Dbi – Acyl-CoA-binding protein, Rattus norvegicus

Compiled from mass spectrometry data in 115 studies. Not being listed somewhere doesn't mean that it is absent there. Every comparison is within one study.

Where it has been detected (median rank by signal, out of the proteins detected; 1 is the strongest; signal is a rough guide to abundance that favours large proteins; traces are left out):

• primary hepatocytes | rank 25 of 2200 (1 study)
• testis | rank 56 of 3000 (4 studies, 38 to 160)
• liver | rank 58 of 3000 (14 studies, middle half 44 to 140)
• cerebellum molecular layer | rank 85 of 5100 (1 study)
• cerebellar white matter | rank 140 of 4900 (1 study)
• cortical neurons | rank 120 of 3300 (2 studies, 94 to 140)
• ependymal cells | rank 72 of 1100 (1 study)
• spinal cord | rank 170 of 5500 (4 studies, 31 to 380)
• thymus | rank 140 of 3800 (1 study)
• retina | rank 62 of 690 (1 study)
• spinal dorsal horn | rank 100 of 1700 (1 study)
• kidney | rank 150 of 4000 (6 studies, 83 to 280)
• cerebral cortex | rank 160 of 3900 (1 study)
• brain | rank 160 of 3000 (8 studies, middle half 150 to 260)
• primitive heart tube | rank 280 of 7100 (1 study)
• frontal cortex | rank 260 of 5800 (2 studies, 180 to 330)
• trigeminal ganglion | rank 240 of 4800 (1 study)
• left ventricle | rank 270 of 5400 (1 study)
• astrocytes | rank 180 of 2200 (2 studies)
• heart ventricle | rank 180 of 2100 (1 study)
• muscle | rank 160 of 1400 (1 study)
• cardiac fibroblasts | rank 230 of 2800 (1 study)
• atrial cardiomyocytes | rank 310 of 4400 (1 study)
• prostate | rank 290 of 3900 (1 study)
• kidney tubules | rank 370 of 5900 (1 study)
• spleen | rank 260 of 2600 (1 study)
• right ventricle | rank 290 of 3200 (2 studies, 250 to 340)
• medial amygdala | rank 350 of 4500 (1 study)
• cochlea | rank 250 of 2000 (1 study)
• skeletal muscle | rank 290 of 2600 (2 studies, 130 to 460)
• heart left ventricle | rank 320 of 3000 (6 studies, 57 to 870)
• plantaris muscle | rank 200 of 1100 (1 study)
• left atrium | rank 450 of 5600 (1 study)
• C6 cells | rank 190 of 1100 (2 studies, 100 to 290)
• hippocampus | rank 380 of 4000 (11 studies, middle half 170 to 520)
• colon | rank 260 of 1800 (1 study)
• heart | rank 290 of 2100 (14 studies, middle half 150 to 480)
• cardiomyocytes | rank 370 of 3500 (4 studies, 48 to 970)
• INS-1E cells | rank 510 of 6300 (2 studies, 380 to 630)
• heart primordium | rank 550 of 7200 (1 study)
• visual cortex | rank 290 of 1900 (1 study)
• bronchoalveolar lavage fluid | rank 220 of 1100 (1 study)
• bone marrow mesenchymal stromal cells | rank 570 of 7300 (1 study)
• submandibular gland | rank 460 of 4700 (1 study)
• right atrium | rank 510 of 5700 (1 study)
• urine | rank 300 of 1900 (1 study)
• spermatocytes | rank 470 of 4300 (1 study)
• spermatids | rank 550 of 4200 (1 study)
• glomerulus | rank 740 of 6200 (1 study)
• PC12 cells | rank 590 of 3600 (3 studies, 140 to 660)
• neocortex | rank 600 of 3300 (1 study)
• lung | rank 760 of 5100 (3 studies, 300 to 1900)
• tibialis anterior muscle | rank 270 of 640 (1 study)
• nucleus accumbens | rank 850 of 5900 (2 studies, 720 to 980)
• Sertoli cells | rank 750 of 4400 (1 study)
• RCS cells | rank 740 of 3400 (1 study)
• INS-1 832/13 cells | rank 810 of 3200 (1 study)
• ovary | rank 720 of 2400 (1 study)
• skin | rank 420 of 780 (1 study)
• medial prefrontal cortex | rank 1100 of 4500 (1 study)
• neurointermediate lobe of pituitary | rank 1600 of 7400 (2 studies, 1500 to 1700)
• NR8383 macrophages | rank 840 of 1300 (1 study)
• oligodendrocyte precursor cells | rank 1400 of 3400 (1 study)
• cultured neuronal cells | rank 2200 of 6300 (1 study)
• INS-1 cells | rank 2000 of 5000 (1 study)
• lateral septum | rank 1800 of 3800 (1 study)

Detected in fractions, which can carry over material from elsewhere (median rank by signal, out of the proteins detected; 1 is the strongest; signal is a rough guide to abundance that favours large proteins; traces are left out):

• primary hepatocytes, culture medium | rank 19 of 720 (1 study)
• outer renal cortex, depleted of abundant proteins | rank 42 of 1500 (1 study)
• INS-1E cells, cytoplasm | rank 99 of 6800 (1 study)
• juxtamedullary renal cortex, depleted of abundant proteins | rank 47 of 1500 (1 study)
• liver, microsomes | rank 180 of 5400 (1 study)
• precision-cut lung slices, culture medium | rank 42 of 220 (1 study)
• PC12 cells, culture medium | rank 140 of 1200 (1 study)
• C6 cells, culture medium | rank 130 of 630 (1 study)
• NR8383 macrophages, culture medium | rank 150 of 540 (1 study)
• NR8383 cells, culture medium | rank 190 of 780 (1 study)
• frontal cortex, synaptosomes | rank 580 of 6700 (1 study)
• prefrontal cortex, synaptosomes | rank 410 of 1800 (1 study)
• striatum, membranes | rank 540 of 2400 (1 study)

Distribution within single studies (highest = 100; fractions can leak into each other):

• left ventricle 100, right ventricle 76, left atrium 43, right atrium 38
• liver 100, heart 64, testis 55, kidney 50, down to lung 12
• testis 100, kidney 93, skeletal muscle 40, lung 21
• liver 100, testis 62, brain 50, kidney 43
• fractions of INS-1E cells: cytoplasm 100, whole 23, membranes 1, nucleus 1

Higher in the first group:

• hippocampus of 8.5-month-old male rats; NHE6 knockout vs wild type: 1.4× (n=7)

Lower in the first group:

• neonatal rat ventricular myocytes in culture; Tbx18 transduction vs GFP transduction: 1.6× (n=5)

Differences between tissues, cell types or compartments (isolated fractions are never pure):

• Rattus norvegicus brain; synaptic vesicle fraction vs synaptosome fraction: 6.1× lower (n=3)
• Rattus norvegicus; brain vs liver: 2× lower (n=3)
• Rattus norvegicus; C6 glioma cells vs astrocytes: 1.6× higher (n=11)
• femoral bone tissue of rats; defect callus with scaffold vs contralateral bone, diabetic rats, 21 days: 1.9× higher (n=4)
• Rattus norvegicus INS-1E cells; cytoplasm vs total lysate: 3.4× higher (n=3)
• Rattus norvegicus INS-1E cells; membrane fraction vs total lysate: 37× lower (n=3)
• Rattus norvegicus INS-1E cells; nucleus vs total lysate: 51× lower (n=3)
• Rattus norvegicus; kidney vs lung: 4.4× higher (n=8, technical repeats)
• Rattus norvegicus; kidney vs liver: 2.3× lower (n=3)
• Rattus norvegicus; tubules vs glomeruli, after ex vivo perifusion: 3.6× higher (n=3)
• heart tissue of rats; left atrium vs left ventricle: 2.3× lower (n=3)
• Rattus norvegicus; liver vs brain: 2.9× higher (n=8, technical repeats)
• Rattus norvegicus; lung vs kidney: 4.7× lower (n=4)
• Rattus norvegicus; skeletal muscle vs liver, both fresh frozen: 4.4× lower (n=4)
• heart tissue of rats; right atrium vs right ventricle: 2× lower (n=3)
• Rattus norvegicus; leg muscle vs kidney: 2.1× lower (n=4)
• Rattus norvegicus; testis vs liver, both fresh frozen: 2.2× lower (n=4)

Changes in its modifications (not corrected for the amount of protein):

• S2 phosphorylation (P11030): differentiated rat L6 myotubes; hyperosmotic stress vs untreated: 2× higher (n=3)